# Protein abundance in whole cells of parental and watermarked Saccharomyces cerevisiae strains (1 to 387 of 1163)

Whole-cell protein extracts from baker's yeast were profiled by label-free shotgun proteomics. The samples come from a parental laboratory strain and an engineered derivative whose coding sequences carry a 'watermark', a set of synonymous codon changes meant to tell near-identical DNA and mRNA apart without altering the encoded protein. Both strains are pooled here to describe the yeast proteome as a whole.

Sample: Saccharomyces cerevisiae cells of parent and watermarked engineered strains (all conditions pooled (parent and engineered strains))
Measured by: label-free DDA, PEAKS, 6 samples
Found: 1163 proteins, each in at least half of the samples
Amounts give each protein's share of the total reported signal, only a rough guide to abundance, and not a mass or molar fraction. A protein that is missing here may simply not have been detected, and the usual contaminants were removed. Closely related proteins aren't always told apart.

gene,protein id,amount (%),found in
ENO2,P00925,8.4,6/6
TEF1,P02994,6.6,6/6
CDC19,P00549,4.7,6/6
PGK1,P00560,4.2,6/6
PDC1,P06169,3.8,6/6
FBA1,P14540,3.3,6/6
MET6,P05694,3.2,6/6
TDH3,P00359,2.9,6/6
GPM1,P00950,2.2,6/6
ADH1,P00330,2.2,6/6
EFT1,P32324,1.5,6/6
MET17,P06106,1.5,6/6
RPL7A,P05737,1.2,6/6
YEF3,P16521,1.1,6/6
URA2,P07259,1.1,6/6
SHM2,P37291,0.96,6/6
ILV5,P06168,0.88,6/6
RPL7B,Q12213,0.74,4/6
RPS4B,P0CX36,0.74,6/6
ACT1,P60010,0.71,6/6
GND1,P38720,0.63,6/6
PMA1,P05030,0.6,6/6
RPL3,P14126,0.6,6/6
TKL1,P23254,0.53,6/6
RPS3,P05750,0.52,6/6
RPS0B,P46654,0.52,6/6
IPP1,P00817,0.51,6/6
ALD6,P54115,0.51,6/6
RPL28,P02406,0.5,6/6
DLD3,P39976,0.49,6/6
ASC1,P38011,0.48,6/6
HYP2,P23301,0.47,6/6
CPR1,P14832,0.47,6/6
RPL10,P41805,0.46,6/6
RPS9B,P05755,0.46,6/6
AHP1,P38013,0.46,6/6
RPL27A,P0C2H6,0.45,6/6
RPS2,P25443,0.43,6/6
FAS1,P07149,0.43,6/6
RPP0,P05317,0.43,6/6
SAH1,P39954,0.42,6/6
RPS18B,P0CX56,0.42,6/6
PGI1,P12709,0.41,6/6
RPL13B,P40212,0.4,5/6
RPL23B,P0CX42,0.4,6/6
HSP60,P19882,0.4,6/6
TSA1,P34760,0.4,6/6
RPL2B,P0CX46,0.39,6/6
RPS5,P26783,0.36,6/6
RPL1B,P0CX44,0.35,6/6
RPS8A,P0CX39,0.34,6/6
RPS16B,P0CX52,0.33,6/6
RPS24B,P0CX32,0.32,6/6
RPS17A,P02407,0.32,6/6
MET5,P47169,0.31,6/6
RPS13,P05756,0.31,6/6
PET9,P18239,0.31,6/6
HXK2,P04807,0.31,6/6
RPL20B,P0CX24,0.3,6/6
HOM6,P31116,0.29,6/6
ADE3,P07245,0.29,6/6
FAS2,P19097,0.29,6/6
RPL15B,P54780,0.27,6/6
SSE1,P32589,0.27,6/6
VMA1,P17255,0.27,6/6
RPS7A,P26786,0.27,6/6
RPS22A,P0C0W1,0.26,6/6
YHB1,P39676,0.26,6/6
ADE57,P07244,0.26,6/6
EFB1,P32471,0.26,6/6
RPL12B,P0CX54,0.25,6/6
ACS2,P52910,0.25,6/6
GLN1,P32288,0.25,6/6
ACO1,P19414,0.24,6/6
POR1,P04840,0.24,6/6
RPL5,P26321,0.24,6/6
RPS15,Q01855,0.23,6/6
GPP1,P41277,0.23,6/6
ATP2,P00830,0.23,6/6
SAM2,P19358,0.23,6/6
RPS12,P48589,0.22,6/6
TEF4,P36008,0.22,6/6
ADK1,P07170,0.22,6/6
LEU1,P07264,0.22,6/6
RPL35B,P0CX85,0.21,6/6
RPS10A,Q08745,0.21,6/6
TIF1,P10081,0.21,6/6
ADE17,P38009,0.21,6/6
RPL24B,P24000,0.21,6/6
LYS9,P38999,0.21,6/6
ARG1,P22768,0.21,6/6
SSC1,P0CS90,0.21,6/6
SSA2,P10592,0.2,6/6
RPS6B,P0CX38,0.2,6/6
SOD1,P00445,0.2,6/6
ACC1,Q00955,0.2,6/6
ILV3,P39522,0.2,6/6
RPL38,P49167,0.19,6/6
RPS11B,P0CX48,0.19,6/6
RPS27A,P35997,0.19,6/6
HIS4,P00815,0.19,6/6
MET10,P39692,0.18,6/6
GDH1,P07262,0.18,6/6
CYS3,P31373,0.18,6/6
RPS20,P38701,0.17,6/6
TPI1,P00942,0.17,6/6
LYS1,P38998,0.17,6/6
RPS14A,P06367,0.17,6/6
HHF1,P02309,0.17,6/6
RPL11B,Q3E757,0.17,6/6
PAB1,P04147,0.17,6/6
ADE6,P38972,0.16,6/6
URA1,P28272,0.16,6/6
MET3,P08536,0.16,6/6
TMA19,P35691,0.16,6/6
TAL1,P15019,0.16,6/6
VMA2,P16140,0.15,6/6
RPL18A,P0CX49,0.15,6/6
HTA2,P04912,0.15,6/6
RPL37A,P49166,0.15,6/6
ACO2,P39533,0.15,6/6
ADO1,P47143,0.15,6/6
RPL32,P38061,0.15,6/6
ADE13,Q05911,0.15,6/6
KRS1,P15180,0.15,6/6
PFK2,P16862,0.14,6/6
RPL39,P04650,0.14,6/6
RPL31A,P0C2H8,0.14,6/6
RPS19A,P07280,0.14,6/6
ATP1,P07251,0.14,6/6
HTB1,P02293,0.13,6/6
CPA2,P03965,0.13,6/6
RPS31,P05759,0.13,6/6
HSC82,P15108,0.13,6/6
ARO8,P53090,0.12,6/6
GUS1,P46655,0.12,6/6
ERG13,P54839,0.12,6/6
GUA1,P38625,0.12,6/6
CCT4,P39078,0.12,6/6
BAT1,P38891,0.12,6/6
PSA1,P41940,0.12,6/6
RPL19A,P0CX82,0.11,6/6
MIR1,P23641,0.11,6/6
PFK1,P16861,0.11,6/6
RPL16B,P26785,0.11,6/6
ILS1,P09436,0.11,6/6
CYS4,P32582,0.11,6/6
LYS12,P40495,0.11,6/6
FPR1,P20081,0.11,6/6
ILV2,P07342,0.11,6/6
ADE12,P80210,0.1,6/6
ADE1,P27616,0.1,6/6
IDP1,P21954,0.1,6/6
EGD2,P38879,0.1,6/6
SSZ1,P38788,0.1,6/6
GLT1,Q12680,0.1,6/6
OLA1,P38219,0.097,6/6
RPP2B,P02400,0.097,6/6
RPL30,P14120,0.097,6/6
CIT1,P00890,0.096,6/6
RPL6A,Q02326,0.096,6/6
RPS26B,P39939,0.096,6/6
OYE2,Q03558,0.093,6/6
NOP1,P15646,0.091,6/6
RPP2A,P05319,0.091,6/6
RPL17A,P05740,0.09,6/6
PDI1,P17967,0.09,6/6
RPL8B,P29453,0.09,6/6
SAM1,P10659,0.088,6/6
ALA1,P40825,0.087,6/6
HOM2,P13663,0.086,6/6
NOP2,P40991,0.086,6/6
GSP1,P32835,0.086,6/6
TRP5,P00931,0.083,6/6
CDC48,P25694,0.082,6/6
VAS1,P07806,0.082,6/6
KAP123,P40069,0.08,6/6
AAT2,P23542,0.079,6/6
RPS25A,Q3E792,0.078,6/6
RPL25,P04456,0.076,6/6
THS1,P04801,0.074,6/6
SPE3,Q12074,0.074,6/6
SES1,P07284,0.074,6/6
"ARG5,6",Q01217,0.073,6/6
ACB1,P31787,0.072,6/6
SER1,P33330,0.072,6/6
MVD1,P32377,0.072,6/6
RPL6B,P05739,0.071,6/6
PIL1,P53252,0.071,6/6
MMF1,P40185,0.069,6/6
CDC60,P26637,0.069,6/6
VMA4,P22203,0.069,6/6
DED1,P06634,0.069,6/6
ARO1,P08566,0.067,6/6
COF1,Q03048,0.067,6/6
ARG4,P04076,0.067,6/6
SCP160,P06105,0.066,6/6
GRS1,P38088,0.066,6/6
LYS2,P07702,0.065,6/6
SER3,P40054,0.065,6/6
RPS1A,P33442,0.064,6/6
IDH1,P28834,0.064,6/6
YHR020W,P38708,0.064,6/6
THR4,P16120,0.063,6/6
YDR341C,Q05506,0.062,6/6
RPL21A,Q02753,0.062,6/6
ASN2,P49090,0.061,6/6
ARO4,P32449,0.061,6/6
ASN1,P49089,0.061,6/6
RPS23B,P0CX30,0.061,6/6
STM1,P39015,0.06,6/6
HIS1,P00498,0.06,6/6
FRS2,P15625,0.06,6/6
GCV3,P39726,0.059,6/6
IDH2,P28241,0.059,6/6
SGT2,Q12118,0.059,6/6
DPS1,P04802,0.059,6/6
RPS30A,P0CX33,0.059,6/6
ILV1,P00927,0.059,6/6
SUB2,Q07478,0.057,6/6
QCR2,P07257,0.057,6/6
SFB2,P53953,0.057,3/6
SSA1,P10591,0.057,6/6
ADE4,P04046,0.056,6/6
RPS7B,P48164,0.056,6/6
NSR1,P27476,0.056,6/6
ERG6,P25087,0.056,6/6
LYS20,P48570,0.054,6/6
FRS1,P15624,0.054,6/6
ADE2,P21264,0.054,6/6
UBA1,P22515,0.054,6/6
SSB1,P11484,0.054,6/6
ARC1,P46672,0.052,6/6
DPM1,P14020,0.052,6/6
COR1,P07256,0.052,6/6
RPG1,P38249,0.052,6/6
ZWF1,P11412,0.051,6/6
ERG20,P08524,0.051,6/6
CYC1,P00044,0.051,6/6
RDL1,Q12305,0.05,6/6
STI1,P15705,0.05,6/6
RPS1B,P23248,0.05,6/6
ZUO1,P32527,0.049,6/6
ADH6,Q04894,0.048,6/6
YRA1,Q12159,0.048,6/6
PYC1,P11154,0.048,6/6
RTN1,Q04947,0.048,6/6
YDJ1,P25491,0.047,6/6
LYS21,Q12122,0.047,6/6
DED81,P38707,0.046,6/6
APA1,P16550,0.046,6/6
RPL33A,P05744,0.046,6/6
MAE1,P36013,0.045,6/6
RNR4,P49723,0.045,6/6
ADH3,P07246,0.045,6/6
RPP1A,P05318,0.044,6/6
ERG10,P41338,0.044,6/6
SEC53,P07283,0.044,6/6
YMR226C,Q05016,0.043,6/6
HTS1,P07263,0.043,6/6
NOP56,Q12460,0.043,6/6
PDA1,P16387,0.043,6/6
THR1,P17423,0.042,6/6
SEC14,P24280,0.042,6/6
LSB5,P25369,0.042,6/6
GLN4,P13188,0.042,6/6
LEU4,P06208,0.041,6/6
ILV6,P25605,0.041,6/6
FKS1,P38631,0.041,6/6
RPL17B,P46990,0.041,6/6
HPT1,Q04178,0.041,6/6
FAA1,P30624,0.04,6/6
TIF3,P34167,0.04,6/6
GUK1,P15454,0.039,6/6
DLD1,P32891,0.039,6/6
RPL8A,P17076,0.039,6/6
SNU13,P39990,0.039,6/6
RPL43A,P0CX25,0.038,6/6
WTM1,Q12363,0.038,6/6
TRR1,P29509,0.038,6/6
GCD11,P32481,0.038,6/6
NIP1,P32497,0.037,6/6
RPS21B,Q3E754,0.037,6/6
ZEO1,Q08245,0.037,6/6
CPR3,P25719,0.036,6/6
GFA1,P14742,0.036,6/6
RPL22A,P05749,0.036,6/6
YHM2,Q04013,0.035,6/6
KES1,P35844,0.035,6/6
PEP4,P07267,0.035,6/6
KAR2,P16474,0.035,6/6
TUB2,P02557,0.035,6/6
VMA5,P31412,0.035,6/6
PRT1,P06103,0.035,6/6
ARG8,P18544,0.035,6/6
LYS4,P49367,0.034,6/6
ARG7,Q04728,0.034,6/6
EGD1,Q02642,0.034,6/6
YLR179C,Q06252,0.034,6/6
SSB2,P40150,0.034,6/6
IMD3,P50095,0.033,6/6
RPL34A,P87262,0.033,6/6
GCV1,P48015,0.033,6/6
HXT3,P32466,0.033,6/6
PDB1,P32473,0.033,6/6
RPL26A,P05743,0.032,6/6
CLU1,Q03690,0.032,6/6
MET14,Q02196,0.032,6/6
ERG11,P10614,0.031,6/6
MES1,P00958,0.031,6/6
RPN1,P38764,0.031,6/6
SBA1,P28707,0.031,6/6
RPL4A,P10664,0.03,6/6
DCS1,Q06151,0.03,6/6
CAM1,P29547,0.03,6/6
BNA3,P47039,0.03,6/6
SOL3,P38858,0.03,6/6
GIS2,P53849,0.029,6/6
CHC1,P22137,0.029,6/6
HHT1,P61830,0.029,6/6
RPS28B,P0C0X0,0.029,6/6
HNT1,Q04344,0.029,6/6
PMI40,P29952,0.028,6/6
NTF2,P33331,0.028,6/6
CDC33,P07260,0.028,6/6
TRX2,P22803,0.028,6/6
HRI1,Q05905,0.027,6/6
TIF5,P38431,0.027,6/6
DBP2,P24783,0.027,6/6
SER33,P40510,0.027,6/6
TYS1,P36421,0.027,6/6
SUP35,P05453,0.026,6/6
RNR2,P09938,0.026,6/6
ARF1,P11076,0.026,6/6
GLC7,P32598,0.026,6/6
ALD4,P46367,0.026,6/6
VPH1,P32563,0.026,6/6
RIB4,P50861,0.026,6/6
LPD1,P09624,0.025,6/6
ARO2,P28777,0.025,6/6
PUB1,P32588,0.025,6/6
LAT1,P12695,0.025,6/6
PYP1,P53981,0.025,6/6
GGC1,P38988,0.025,6/6
RPL36B,O14455,0.024,6/6
HSP82,P02829,0.024,6/6
RLI1,Q03195,0.024,6/6
HIS7,P33734,0.024,6/6
SUP45,P12385,0.024,6/6
URA4,P20051,0.024,6/6
LIA1,P47120,0.024,6/6
GET3,Q12154,0.024,6/6
TUF1,P02992,0.024,6/6
SEC23,P15303,0.024,6/6
TPS1,Q00764,0.023,6/6
SAR1,P20606,0.023,6/6
CTP1,P38152,0.023,6/6
GLR1,P41921,0.023,6/6
CBF5,P33322,0.023,6/6
WRS1,Q12109,0.023,6/6
PST2,Q12335,0.023,6/6
IDP3,P53982,0.023,4/6
VMA13,P41807,0.023,6/6
TOM40,P23644,0.023,6/6
RPS21A,P0C0V8,0.023,6/6
GVP36,P40531,0.022,6/6
LSC1,P53598,0.022,6/6
CCT3,P39077,0.022,6/6
PRE5,P40302,0.022,6/6
ABF2,Q02486,0.022,6/6
ARO3,P14843,0.022,6/6
NOP58,Q12499,0.022,6/6
DUG1,P43616,0.022,6/6
ERG9,P29704,0.022,6/6
EXG1,P23776,0.022,6/6
CBR1,P38626,0.021,6/6
SEC13,Q04491,0.021,6/6
MDH1,P17505,0.021,6/6
SHM1,P37292,0.021,6/6
TUB1,P09733,0.021,6/6
RPL16A,P26784,0.021,6/6
SIS1,P25294,0.02,6/6
BMH1,P29311,0.02,6/6
MRH1,Q12117,0.02,6/6
VPS1,P21576,0.02,6/6
ATP7,P30902,0.02,6/6
HOM3,P10869,0.02,6/6

Glycolytic and fermentative enzymes dominate the top of the list, led by enolase ENO2 and followed by pyruvate kinase CDC19, PGK1, PDC1, FBA1, TDH3, GPM1 and ADH1. This fits glucose-grown yeast that ferments heavily. Translation elongation factors (TEF1, EFT1, YEF3) and many ribosomal proteins also rank highly, and the methionine-synthesis enzymes MET6 and MET17 are among the most abundant proteins. Values are each protein's share of the total protein signal, not absolute amounts.